Title: YDR061W, Uncharacterized ABC transporter ATP-binding protein YDR061W in Saccharomyces cerevisiae

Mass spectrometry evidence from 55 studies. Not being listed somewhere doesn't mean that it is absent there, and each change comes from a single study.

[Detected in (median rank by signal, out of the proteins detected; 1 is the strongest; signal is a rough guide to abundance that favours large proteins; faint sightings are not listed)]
• cultured cells — rank 1800 of 3600 (48 studies, middle half 1500 to 2100)

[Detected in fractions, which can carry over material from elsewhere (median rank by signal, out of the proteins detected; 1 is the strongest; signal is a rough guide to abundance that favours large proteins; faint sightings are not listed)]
• cultured cells, mitochondria — rank 400 of 2000 (6 studies, 190 to 750)

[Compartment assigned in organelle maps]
• mitochondrion — yeast cells

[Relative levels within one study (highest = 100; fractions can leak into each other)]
• fractions of cultured cells: carbonate-washed membranes 100, ER membranes, Rtn1 immunoisolation 68, crude membranes 51, whole 43
• fractions of cultured cells: 3,000 g pellet 100, 1,000 g pellet 76, 6,000 g pellet 24

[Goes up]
• Saccharomyces cerevisiae cells grown in synthetic complete glucose medium | ups1Δ vs wild type | 1.6× (n=4)
• whole-cell homogenate of Saccharomyces cerevisiae (strain SSY122) cells grown in SCD medium | 8 mM DTT (2 h) vs untreated | 2.3× (n=3)
• whole-cell homogenate of Saccharomyces cerevisiae (strain SSY122) cells grown in SCD medium | 2 ug/ml tunicamycin (3 h) vs untreated | 2× (n=3)
• Saccharomyces cerevisiae cells | ethanol vs glucose as carbon source, wild type | 2.3× (n=4)

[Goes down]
• soluble fraction of Saccharomyces cerevisiae cultures | 46 °C for 30 min vs 25 °C | quantified only in 25 °C (n=3)
• diploid SK1 budding yeast cells | 10 h vs 0 h in sporulation medium | 1.5× (n=3)

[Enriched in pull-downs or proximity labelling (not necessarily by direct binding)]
• anti-GFP pull-downs from Saccharomyces cerevisiae rho0 cells lacking mitochondrial DNA grown in galactose medium | Hsp78-GFP pull-down vs control pull-down, both in rho0 cells | quantified only in rho0 Hsp78-GFP (n=4)

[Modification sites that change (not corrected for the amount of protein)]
• S21 phosphorylation (Q12298): Saccharomyces cerevisiae wild-type cells grown in synthetic dextrose complete medium | nitrogen starvation vs exponential growth, wild type | 1.6× higher (n=6)